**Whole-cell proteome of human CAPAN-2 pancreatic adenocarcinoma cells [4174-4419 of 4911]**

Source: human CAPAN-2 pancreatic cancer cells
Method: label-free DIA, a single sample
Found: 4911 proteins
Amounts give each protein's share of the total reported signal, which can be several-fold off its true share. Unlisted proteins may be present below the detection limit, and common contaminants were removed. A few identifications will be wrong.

WDR70 (WD repeat-containing protein 70) [Q9NW82]: 3.4 ppm; RABGGTA (Geranylgeranyl transferase type-2 subunit alpha) [Q92696]: 3.4 ppm; TMEM230 (Transmembrane protein 230) [Q96A57]: 3.4 ppm; PALS1 (Protein PALS1) [Q8N3R9]: 3.4 ppm; RBMXL1 (RNA binding motif protein, X-linked-like-1) [Q96E39]: 3.4 ppm; LENG8 (Leukocyte receptor cluster member 8) [Q96PV6]: 3.4 ppm; DDC (Aromatic-L-amino-acid decarboxylase) [P20711]: 3.3 ppm; MRPL34 (Large ribosomal subunit protein bL34m) [Q9BQ48]: 3.3 ppm; QPCTL (Glutaminyl-peptide cyclotransferase-like protein) [Q9NXS2]: 3.3 ppm; TMED8 (Protein TMED8) [Q6PL24]: 3.3 ppm; ZNF148 (Zinc finger protein 148) [Q9UQR1]: 3.3 ppm; MTG1 (Mitochondrial ribosome-associated GTPase 1) [Q9BT17]: 3.3 ppm; MAPT (Microtubule-associated protein tau) [P10636]: 3.3 ppm; CCDC97 (Coiled-coil domain-containing protein 97) [Q96F63]: 3.3 ppm.
DIAPH2 (Protein diaphanous homolog 2) [O60879]: 3.3 ppm; ARHGEF18 (Rho guanine nucleotide exchange factor 18) [Q6ZSZ5]: 3.3 ppm; TMEM41A (Transmembrane protein 41A) [Q96HV5]: 3.3 ppm; TARBP2 (RISC-loading complex subunit TARBP2) [Q15633]: 3.3 ppm; SEMA4B (Semaphorin-4B) [Q9NPR2]: 3.3 ppm; CLP1 (Polyribonucleotide 5'-hydroxyl-kinase Clp1) [Q92989]: 3.3 ppm; TREX1 (Three-prime repair exonuclease 1) [Q9NSU2]: 3.3 ppm; GIT2 (ARF GTPase-activating protein GIT2) [Q14161]: 3.3 ppm; SMC1B (Structural maintenance of chromosomes protein 1B) [Q8NDV3]: 3.3 ppm; ELP2 (Elongator complex protein 2) [Q6IA86]: 3.3 ppm; PI4KB (Phosphatidylinositol 4-kinase beta) [Q9UBF8]: 3.3 ppm; CCDC43 (Coiled-coil domain-containing protein 43) [Q96MW1]: 3.3 ppm; MORF4L2 (Mortality factor 4-like protein 2) [Q15014]: 3.3 ppm; DUSP12 (Dual specificity protein phosphatase 12) [Q9UNI6]: 3.2 ppm.
CLCN7 (H(+)/Cl(-) exchange transporter 7) [P51798]: 3.2 ppm; ARHGEF10 (Rho guanine nucleotide exchange factor 10) [O15013]: 3.2 ppm; RPP40 (Ribonuclease P protein subunit p40) [O75818]: 3.2 ppm; XRN1 (5'-3' exoribonuclease 1) [Q8IZH2]: 3.2 ppm; MTARC2 (Mitochondrial amidoxime reducing component 2) [Q969Z3]: 3.2 ppm; AIF1L (Allograft inflammatory factor 1-like) [Q9BQI0]: 3.2 ppm; TAOK1 (Serine/threonine-protein kinase TAO1) [Q7L7X3]: 3.2 ppm; SMN1 (Survival motor neuron protein) [Q16637]: 3.2 ppm; KNTC1 (Kinetochore-associated protein 1) [P50748]: 3.2 ppm; TFAP2A (Transcription factor AP-2-alpha) [P05549]: 3.2 ppm; SMAP1 (Stromal membrane-associated protein 1) [Q8IYB5]: 3.2 ppm; SCYL2 (SCY1-like protein 2) [Q6P3W7]: 3.2 ppm; ALKBH5 (RNA demethylase ALKBH5) [Q6P6C2]: 3.2 ppm; PTS (6-pyruvoyl tetrahydrobiopterin synthase) [Q03393]: 3.2 ppm.
CNOT10 (CCR4-NOT transcription complex subunit 10) [Q9H9A5]: 3.2 ppm; AMOT (Angiomotin) [Q4VCS5]: 3.2 ppm; NHLRC3 (NHL repeat-containing protein 3) [Q5JS37]: 3.2 ppm; BUD13 (BUD13 homolog) [Q9BRD0]: 3.2 ppm; YIF1B (Protein YIF1B) [Q5BJH7]: 3.2 ppm; CPNE2 (Copine-2) [Q96FN4]: 3.2 ppm; IKBKB (Inhibitor of nuclear factor kappa-B kinase subunit beta) [O14920]: 3.2 ppm; SPATS2 (Spermatogenesis-associated serine-rich protein 2) [Q86XZ4]: 3.2 ppm; DCTN5 (Dynactin subunit 5) [Q9BTE1]: 3.1 ppm; CCDC9 (Coiled-coil domain-containing protein 9) [Q9Y3X0]: 3.1 ppm; CCDC137 (Coiled-coil domain-containing protein 137) [Q6PK04]: 3.1 ppm; PRPF39 (Pre-mRNA-processing factor 39) [Q86UA1]: 3.1 ppm; SYTL4 (Synaptotagmin-like protein 4) [Q96C24]: 3.1 ppm; AGFG2 (Arf-GAP domain and FG repeat-containing protein 2) [O95081]: 3.1 ppm.
POLRMT (DNA-directed RNA polymerase, mitochondrial) [O00411]: 3.1 ppm; SUGP1 (SURP and G-patch domain-containing protein 1) [Q8IWZ8]: 3.1 ppm; TTC19 (Tetratricopeptide repeat protein 19, mitochondrial) [Q6DKK2]: 3.1 ppm; TSPAN6 (Tetraspanin-6) [O43657]: 3.1 ppm; STAMBPL1 (AMSH-like protease) [Q96FJ0]: 3.1 ppm; COX7A2L (Cytochrome c oxidase subunit 7A2-like, mitochondrial) [O14548]: 3.1 ppm; BTAF1 (TATA-binding protein-associated factor 172) [O14981]: 3.1 ppm; FBXO3 (F-box only protein 3) [Q9UK99]: 3.1 ppm; GOLGA1 (Golgin subfamily A member 1) [Q92805]: 3.1 ppm; TAMM41 (Phosphatidate cytidylyltransferase, mitochondrial) [Q96BW9]: 3.1 ppm; ZC3H7A (Zinc finger CCCH domain-containing protein 7A) [Q8IWR0]: 3.1 ppm; DCAF1 (DDB1- and CUL4-associated factor 1) [Q9Y4B6]: 3.1 ppm; INIP (SOSS complex subunit C) [Q9NRY2]: 3.1 ppm; B3GALT6 (Beta-1,3-galactosyltransferase 6) [Q96L58]: 3.1 ppm.
FNBP1L (Formin-binding protein 1-like) [Q5T0N5]: 3.1 ppm; RBCK1 (RanBP-type and C3HC4-type zinc finger-containing protein 1) [Q9BYM8]: 3.1 ppm; HOOK1 (Protein Hook homolog 1) [Q9UJC3]: 3.1 ppm; TRMT2A (tRNA (uracil-5-)-methyltransferase homolog A) [Q8IZ69]: 3 ppm; MDK (Midkine) [P21741]: 3 ppm; IMPACT (Protein IMPACT) [Q9P2X3]: 3 ppm; UBE2G1 (Ubiquitin-conjugating enzyme E2 G1) [P62253]: 3 ppm; RSRC2 (Arginine/serine-rich coiled-coil protein 2) [Q7L4I2]: 3 ppm; RIOK3 (Serine/threonine-protein kinase RIO3) [O14730]: 3 ppm; ORC5 (Origin recognition complex subunit 5) [O43913]: 3 ppm; SCLY (Selenocysteine lyase) [Q96I15]: 3 ppm; C6orf132 (Uncharacterized protein C6orf132) [Q5T0Z8]: 3 ppm; TBC1D4 (TBC1 domain family member 4) [O60343]: 3 ppm; FCF1 (rRNA-processing protein FCF1 homolog) [Q9Y324]: 3 ppm.
BAD (Bcl2-associated agonist of cell death) [Q92934]: 3 ppm; GINS3 (DNA replication complex GINS protein PSF3) [Q9BRX5]: 3 ppm; CCNK (Cyclin-K) [O75909]: 3 ppm; CREB1 (Cyclic AMP-responsive element-binding protein 1) [P16220]: 3 ppm; AGRN (Agrin) [O00468]: 3 ppm; GPATCH8 (G patch domain-containing protein 8) [Q9UKJ3]: 3 ppm; CENPE (Centromere-associated protein E) [Q02224]: 3 ppm; TRAFD1 (TRAF-type zinc finger domain-containing protein 1) [O14545]: 3 ppm; SDC4 (Syndecan-4) [P31431]: 3 ppm; REEP4 (Receptor expression-enhancing protein 4) [Q9H6H4]: 3 ppm; RIN1 (Ras and Rab interactor 1) [Q13671]: 3 ppm; MTX3 (Metaxin-3) [Q5HYI7]: 2.9 ppm; FHIP2A (FHF complex subunit HOOK interacting protein 2A) [Q5W0V3]: 2.9 ppm; TUBB2A (Tubulin beta-2A chain) [Q13885]: 2.9 ppm.
AXL (Tyrosine-protein kinase receptor UFO) [P30530]: 2.9 ppm; KIFAP3 (Kinesin-associated protein 3) [Q92845]: 2.9 ppm; POGLUT1 (Protein O-glucosyltransferase 1) [Q8NBL1]: 2.9 ppm; DERL2 (Derlin-2) [Q9GZP9]: 2.9 ppm; LAMB1 (Laminin subunit beta-1) [P07942]: 2.9 ppm; RPP38 (Ribonuclease P protein subunit p38) [P78345]: 2.9 ppm; OGFOD1 (Prolyl 3-hydroxylase OGFOD1) [Q8N543]: 2.9 ppm; TNC (Tenascin) [P24821]: 2.9 ppm; ASCC2 (Activating signal cointegrator 1 complex subunit 2) [Q9H1I8]: 2.9 ppm; ERCC3 (General transcription and DNA repair factor IIH helicase/translocase subunit XPB) [P19447]: 2.9 ppm; RABEP2 (Rab GTPase-binding effector protein 2) [Q9H5N1]: 2.9 ppm; GTF2H2 (General transcription factor IIH subunit 2) [Q13888]: 2.9 ppm; LDLRAP1 (Low density lipoprotein receptor adapter protein 1) [Q5SW96]: 2.9 ppm; DNTTIP1 (Deoxynucleotidyltransferase terminal-interacting protein 1) [Q9H147]: 2.9 ppm.
ARHGAP17 (Rho GTPase-activating protein 17) [Q68EM7]: 2.9 ppm; GPAT4 (Glycerol-3-phosphate acyltransferase 4) [Q86UL3]: 2.9 ppm; PHLDA3 (Pleckstrin homology-like domain family A member 3) [Q9Y5J5]: 2.9 ppm; COMMD10 (COMM domain-containing protein 10) [Q9Y6G5]: 2.9 ppm; ALDH5A1 (Succinate-semialdehyde dehydrogenase, mitochondrial) [P51649]: 2.9 ppm; SZRD1 (SUZ RNA-binding domain-containing) [Q7Z422]: 2.9 ppm; VPS18 (Vacuolar protein sorting-associated protein 18 homolog) [Q9P253]: 2.9 ppm; TRPM4 (Transient receptor potential cation channel subfamily M member 4) [Q8TD43]: 2.9 ppm; STEEP1 (STING ER exit protein) [Q9H5V9]: 2.9 ppm; ETFDH (Electron transfer flavoprotein-ubiquinone oxidoreductase, mitochondrial) [Q16134]: 2.8 ppm; STRIP2 (Striatin-interacting protein 2) [Q9ULQ0]: 2.8 ppm; EIF4G3 (Eukaryotic translation initiation factor 4 gamma 3) [O43432]: 2.8 ppm; DDX51 (ATP-dependent RNA helicase DDX51) [Q8N8A6]: 2.8 ppm; TAF7 (Transcription initiation factor TFIID subunit 7) [Q15545]: 2.8 ppm.
MARK3 (MAP/microtubule affinity-regulating kinase 3) [P27448]: 2.8 ppm; SDR39U1 (Epimerase family protein SDR39U1) [Q9NRG7]: 2.8 ppm; INTS14 (Integrator complex subunit 14) [Q96SY0]: 2.8 ppm; RPS19BP1 (Active regulator of SIRT1) [Q86WX3]: 2.8 ppm; HEATR3 (HEAT repeat-containing protein 3) [Q7Z4Q2]: 2.8 ppm; POLR1G (DNA-directed RNA polymerase I subunit RPA34) [O15446]: 2.8 ppm; SHPK (Sedoheptulokinase) [Q9UHJ6]: 2.8 ppm; PRKCZ (Protein kinase C zeta type) [Q05513]: 2.8 ppm; ARID2 (AT-rich interactive domain-containing protein 2) [Q68CP9]: 2.8 ppm; STXBP1 (Syntaxin-binding protein 1) [P61764]: 2.8 ppm; MED22 (Mediator of RNA polymerase II transcription subunit 22) [Q15528]: 2.8 ppm; PFKFB4 (6-phosphofructo-2-kinase/fructose-2,6-bisphosphatase 4) [Q16877]: 2.8 ppm; CMC4 (Cx9C motif-containing protein 4) [P56277]: 2.8 ppm; NANP (N-acylneuraminate-9-phosphatase) [Q8TBE9]: 2.8 ppm.
ALG13 (UDP-N-acetylglucosamine transferase subunit ALG13) [Q9NP73]: 2.8 ppm; SLC43A3 (Equilibrative nucleobase transporter 1) [Q8NBI5]: 2.7 ppm; PXDN (Peroxidasin homolog) [Q92626]: 2.7 ppm; TRUB1 (Pseudouridylate synthase TRUB1) [Q8WWH5]: 2.7 ppm; BRAT1 (Integrator complex assembly factor BRAT1) [Q6PJG6]: 2.7 ppm; BCR (Breakpoint cluster region protein) [P11274]: 2.7 ppm; SAV1 (Protein salvador homolog 1) [Q9H4B6]: 2.7 ppm; TSPAN1 (Tetraspanin-1) [O60635]: 2.7 ppm; YPEL5 (Protein yippee-like 5) [P62699]: 2.7 ppm; HRAS (GTPase HRas) [P01112]: 2.7 ppm; MAK16 (Protein MAK16 homolog) [Q9BXY0]: 2.7 ppm; MAP3K7 (Mitogen-activated protein kinase kinase kinase 7) [O43318]: 2.7 ppm; KIAA1143 (Uncharacterized protein KIAA1143) [Q96AT1]: 2.7 ppm; TAB1 (TGF-beta-activated kinase 1 and MAP3K7-binding protein 1) [Q15750]: 2.7 ppm.
LUC7L (Putative RNA-binding protein Luc7-like 1) [Q9NQ29]: 2.7 ppm; WDR4 (tRNA (guanine-N(7)-)-methyltransferase non-catalytic subunit WDR4) [P57081]: 2.7 ppm; DNAJB2 (DnaJ homolog subfamily B member 2) [P25686]: 2.7 ppm; DNAJB4 (DnaJ homolog subfamily B member 4) [Q9UDY4]: 2.7 ppm; TSC22D2 (TSC22 domain family protein 2) [O75157]: 2.7 ppm; SKIC2 (Superkiller complex protein 2) [Q15477]: 2.7 ppm; THNSL1 (Threonine synthase-like 1) [Q8IYQ7]: 2.7 ppm; RTN4IP1 (NAD(P)H oxidoreductase RTN4IP1, mitochondrial) [Q8WWV3]: 2.7 ppm; MED27 (Mediator of RNA polymerase II transcription subunit 27) [Q6P2C8]: 2.7 ppm; DHX57 (Putative ATP-dependent RNA helicase DHX57) [Q6P158]: 2.7 ppm; MLF2 (Myeloid leukemia factor 2) [Q15773]: 2.7 ppm; UBXN6 (UBX domain-containing protein 6) [Q9BZV1]: 2.7 ppm; VMP1 (Vacuole membrane protein 1) [Q96GC9]: 2.7 ppm; AKAP17A (A-kinase anchor protein 17A) [Q02040]: 2.7 ppm.
QTRT2 (Queuine tRNA-ribosyltransferase accessory subunit 2) [Q9H974]: 2.7 ppm; OXLD1 (Oxidoreductase-like domain-containing protein 1) [Q5BKU9]: 2.7 ppm; SCPEP1 (Retinoid-inducible serine carboxypeptidase) [Q9HB40]: 2.7 ppm; NRAS (GTPase NRas) [P01111]: 2.7 ppm; LYRM4 (LYR motif-containing protein 4) [Q9HD34]: 2.6 ppm; TRIAP1 (TP53-regulated inhibitor of apoptosis 1) [O43715]: 2.6 ppm; CANT1 (Soluble calcium-activated nucleotidase 1) [Q8WVQ1]: 2.6 ppm; PEX5 (Peroxisomal targeting signal 1 receptor) [P50542]: 2.6 ppm; NEBL (Nebulette) [O76041]: 2.6 ppm; MED15 (Mediator of RNA polymerase II transcription subunit 15) [Q96RN5]: 2.6 ppm; BLOC1S1 (Biogenesis of lysosome-related organelles complex 1 subunit 1) [P78537]: 2.6 ppm; KBTBD11 (Kelch repeat and BTB domain-containing protein 11) [O94819]: 2.6 ppm; CCNH (Cyclin-H) [P51946]: 2.6 ppm; MID1 (E3 ubiquitin-protein ligase Midline-1) [O15344]: 2.6 ppm.
PITPNA (Phosphatidylinositol transfer protein alpha isoform) [Q00169]: 2.6 ppm; CENPB (Major centromere autoantigen B) [P07199]: 2.6 ppm; POLR2F (DNA-directed RNA polymerases I, II, and III subunit RPABC2) [P61218]: 2.6 ppm; RAB43 (Ras-related protein Rab-43) [Q86YS6]: 2.6 ppm; CIAO2A (Cytosolic iron-sulfur assembly component 2A) [Q9H5X1]: 2.6 ppm; ZMYM2 (Zinc finger MYM-type protein 2) [Q9UBW7]: 2.6 ppm; TRAPPC8 (Trafficking protein particle complex subunit 8) [Q9Y2L5]: 2.6 ppm; SCARB1 (Scavenger receptor class B member 1) [Q8WTV0]: 2.5 ppm; MRPL32 (Large ribosomal subunit protein bL32m) [Q9BYC8]: 2.5 ppm; PLPP1 (Phospholipid phosphatase 1) [O14494]: 2.5 ppm; TTC4 (Tetratricopeptide repeat protein 4) [O95801]: 2.5 ppm; C12orf57 (Protein C10) [Q99622]: 2.5 ppm; BACH1 (Transcription regulator protein BACH1) [O14867]: 2.5 ppm; IKBIP (Inhibitor of nuclear factor kappa-B kinase-interacting protein) [Q70UQ0]: 2.5 ppm.
DNAJB14 (DnaJ homolog subfamily B member 14) [Q8TBM8]: 2.5 ppm; IRF2BP1 (Interferon regulatory factor 2-binding protein 1) [Q8IU81]: 2.5 ppm; RNF113A (E3 ubiquitin-protein ligase RNF113A) [O15541]: 2.5 ppm; DAB2 (Disabled homolog 2) [P98082]: 2.5 ppm; MAPK9 (Mitogen-activated protein kinase 9) [P45984]: 2.5 ppm; GEMIN6 (Gem-associated protein 6) [Q8WXD5]: 2.4 ppm; HUS1 (Checkpoint protein HUS1) [O60921]: 2.4 ppm; SPRYD7 (SPRY domain-containing protein 7) [Q5W111]: 2.4 ppm; WDR48 (WD repeat-containing protein 48) [Q8TAF3]: 2.4 ppm; SORBS3 (Vinexin) [O60504]: 2.4 ppm; MLKL (Mixed lineage kinase domain-like protein) [Q8NB16]: 2.4 ppm; DIAPH3 (Protein diaphanous homolog 3) [Q9NSV4]: 2.4 ppm; MINPP1 (Multiple inositol polyphosphate phosphatase 1) [Q9UNW1]: 2.4 ppm; NXN (Nucleoredoxin) [Q6DKJ4]: 2.4 ppm.
STX16 (Syntaxin-16) [O14662]: 2.4 ppm; GNPDA2 (Glucosamine-6-phosphate deaminase 2) [Q8TDQ7]: 2.4 ppm; RABEPK (Rab9 effector protein with kelch motifs) [Q7Z6M1]: 2.4 ppm; SELENOS (Selenoprotein S) [Q9BQE4]: 2.4 ppm; TAF5 (Transcription initiation factor TFIID subunit 5) [Q15542]: 2.4 ppm; ADGRF1 (Adhesion G-protein coupled receptor F1) [Q5T601]: 2.4 ppm; NME6 (Nucleoside diphosphate kinase 6) [O75414]: 2.4 ppm; CYP24A1 (1,25-dihydroxyvitamin D(3) 24-hydroxylase, mitochondrial) [Q07973]: 2.4 ppm; NXT1 (NTF2-related export protein 1) [Q9UKK6]: 2.4 ppm; PHKB (Phosphorylase b kinase regulatory subunit beta) [Q93100]: 2.4 ppm; GGT1 (Glutathione hydrolase 1 proenzyme) [P19440]: 2.4 ppm; WLS (Protein wntless homolog) [Q5T9L3]: 2.4 ppm; TRRAP (Transformation/transcription domain-associated protein) [Q9Y4A5]: 2.4 ppm; IBA57 (Iron-sulfur cluster assembly factor IBA57, mitochondrial) [Q5T440]: 2.4 ppm.
NDUFAF1 (Complex I intermediate-associated protein 30, mitochondrial) [Q9Y375]: 2.4 ppm; ARHGAP45 (Rho GTPase-activating protein 45) [Q92619]: 2.3 ppm; TTI1 (TELO2-interacting protein 1 homolog) [O43156]: 2.3 ppm; ZNF787 (Zinc finger protein 787) [Q6DD87]: 2.3 ppm; TESC (Calcineurin B homologous protein 3) [Q96BS2]: 2.3 ppm; CERS5 (Ceramide synthase 5) [Q8N5B7]: 2.3 ppm; HDDC2 (5'-deoxynucleotidase HDDC2) [Q7Z4H3]: 2.3 ppm; TIMM10B (Mitochondrial import inner membrane translocase subunit Tim10 B) [Q9Y5J6]: 2.3 ppm; PGK2 (Phosphoglycerate kinase 2) [P07205]: 2.3 ppm; POLR2I (DNA-directed RNA polymerase II subunit RPB9) [P36954]: 2.3 ppm; FNTB (Protein farnesyltransferase subunit beta) [P49356]: 2.3 ppm; NFAT5 (Nuclear factor of activated T-cells 5) [O94916]: 2.3 ppm; KIRREL1 (Kin of IRRE-like protein 1) [Q96J84]: 2.3 ppm; ZNF598 (E3 ubiquitin-protein ligase ZNF598) [Q86UK7]: 2.3 ppm.
MGAT1 (Alpha-1,3-mannosyl-glycoprotein 2-beta-N-acetylglucosaminyltransferase) [P26572]: 2.3 ppm; RBFOX1 (RNA binding protein fox-1 homolog 1) [Q9NWB1]: 2.3 ppm; ACSS1 (Acetyl-coenzyme A synthetase 2-like, mitochondrial) [Q9NUB1]: 2.3 ppm; MIS12 (Protein MIS12 homolog) [Q9H081]: 2.3 ppm; CWC25 (Pre-mRNA-splicing factor CWC25 homolog) [Q9NXE8]: 2.3 ppm; CDK4 (Cyclin-dependent kinase 4) [P11802]: 2.3 ppm; NAB2 (NGFI-A-binding protein 2) [Q15742]: 2.3 ppm; VMA21 (Vacuolar ATPase assembly integral membrane protein VMA21) [Q3ZAQ7]: 2.3 ppm.